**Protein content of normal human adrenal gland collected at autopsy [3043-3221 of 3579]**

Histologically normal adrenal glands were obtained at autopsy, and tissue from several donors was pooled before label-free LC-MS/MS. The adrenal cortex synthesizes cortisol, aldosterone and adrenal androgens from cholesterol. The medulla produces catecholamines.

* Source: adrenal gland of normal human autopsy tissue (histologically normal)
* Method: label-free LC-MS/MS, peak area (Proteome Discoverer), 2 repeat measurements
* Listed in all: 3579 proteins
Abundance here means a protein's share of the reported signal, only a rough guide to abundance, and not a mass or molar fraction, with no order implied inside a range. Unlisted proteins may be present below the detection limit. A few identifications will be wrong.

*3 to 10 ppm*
* ABHD12
* ABI3BP
* ABRAXAS2
* ADA
* ADRM1
* AGPAT1
* AHSA1
* ALG12
* ALG13
* AMFR
* ANO6
* APIP
* APOBEC3F
* ARAP1
* ARHGAP17
* ARMC1
* ASPA
* ATAD1
* ATP6V0D2
* BAG3
* BCAP29
* BCCIP
* BMP2K
* BRIX1
* BUD31
* CA4
* CCDC6
* CDK5RAP3
* CHD3
* CHMP1B
* CHMP2A
* COA6
* COG3
* COMMD6
* COMMD9
* CPPED1
* CPSF6
* CUL3
* CYRIA
* DBR1
* DENND10
* DFFA
* DHRSX
* DIAPH1
* DNAJC9
* DOCK2
* DOCK8
* DPM3
* ECPAS
* ELAC2
* EMID1
* ENPP4
* ENPP7
* EPM2AIP1
* EXOSC7
* FARP1
* FBXO10
* FBXO22
* FKBP15
* FNTA
* FOCAD
* FTO
* GADD45GIP1
* GALK1
* GCA
* GLTP
* GOLPH3
* HAAO
* HEATR5A
* HGH1
* HMOX2
* IAH1
* IGBP1
* IPO9
* ISYNA1
* ITIH3
* JPT1
* KCTD16
* LARP1
* LARS2
* LCLAT1
* LRP1B
* LRRC1
* LZTFL1
* MAN1A2
* MAP3K5
* MCAT
* MGP
* MLH1
* MLST8
* MMRN2
* MRPL47
* MRPS11
* MRPS18C
* MRPS34
* MSRA
* MTA1
* MTA3
* MTPAP
* MYEF2
* NCKIPSD
* NDUFAF5
* NDUFB2
* NT5DC3
* NUP205
* OPTN
* OTOG
* PABPN1
* PAIP1
* PAPOLA
* PCNA
* PCOLCE
* PCYOX1L
* PELP1
* PEX14
* PIK3C3
* PIK3R4
* PIP4P1
* PODXL
* POLR2B
* PPP1R21
* PTPRA
* PTX3
* RAB3GAP1
* RBMS1
* RCN2
* RIC8A
* RNF213
* RNMT
* RPGRIP1
* RWDD1
* SEC23B
* SH3PXD2A
* SH3PXD2B
* SIL1
* SLC12A4
* SLC12A9
* SLC27A3
* SLC2A4
* SPAG9
* SRRT
* STAG2
* STAMBP
* STRN4
* SUPV3L1
* SYNGR2
* SYVN1
* TBC1D10B
* TBC1D8B
* TBC1D9B
* TBCE
* TEX10
* THRAP3
* TMEM143
* TMEM214
* TOP2A
* TOR2A
* TP53BP1
* TRIO
* TSG101
* TSTD1
* TXLNA
* U2AF1
* UAP1L1
* UBE2O
* UBLCP1
* UBXN6
* USP47
* UTP20
* VAC14
* VAMP7
* VIPAS39
* WASHC1
* WDR3
* WDR91
* YIPF5
* ZFPL1
* ZNF891
* ZYX